**Gm43302, guanylate binding protein 6 in Mus musculus [ENSMUSP00000062528]**

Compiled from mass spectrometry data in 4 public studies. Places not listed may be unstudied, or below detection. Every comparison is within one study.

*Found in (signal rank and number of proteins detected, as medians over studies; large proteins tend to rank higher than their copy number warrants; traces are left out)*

- Th2 cells  no. 1900 of 7100 (1 study)
- right ventricle  no. 1700 of 5100 (1 study)
- right atrium  no. 2000 of 5500 (1 study)
- left atrium  no. 2300 of 5500 (1 study)

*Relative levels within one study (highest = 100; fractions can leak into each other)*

- left ventricle 100, right ventricle 76, right atrium 56, left atrium 48

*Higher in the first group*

- primary hepatocytes isolated from mouse liver, cultured | Lrrc58 siRNA B vs scramble siRNA | 1.4-fold (n=5)

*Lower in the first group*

- hippocampus of 10-week-old male mice | CMTR1 conditional knockout (Emx1-Cre) vs wild type | 1.8-fold (n=4)

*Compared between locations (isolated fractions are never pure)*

- heart tissue of mice | left atrium vs left ventricle | 2.1-fold lower (n=3)